Title: Homo sapiens CRISP2, Cysteine-rich secretory protein 2

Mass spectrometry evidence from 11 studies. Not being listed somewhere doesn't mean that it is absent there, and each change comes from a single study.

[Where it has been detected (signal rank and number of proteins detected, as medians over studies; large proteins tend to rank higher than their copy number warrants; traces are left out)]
* semen [rank 190 of 1800 (1 study)]
* sperm [rank 370 of 2600 (9 studies, middle half 220 to 450)]
* seminal plasma [rank 210 of 780 (1 study)]
* bronchoalveolar lavage fluid [rank 890 of 2000 (1 study)]
* urine [rank 1200 of 2000 (1 study)]